**Glycine max Translation initiation factor eIF2B subunit beta (LOC100778545) [I1M2R6]**

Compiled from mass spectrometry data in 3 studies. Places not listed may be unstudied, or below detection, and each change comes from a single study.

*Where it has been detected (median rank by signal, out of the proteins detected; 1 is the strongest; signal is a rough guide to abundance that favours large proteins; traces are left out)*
• root  rank 2900 of 5500 (1 study)
• alternative protein food  rank 2700 of 4300 (1 study)
• leaf  rank 4500 of 7200 (1 study)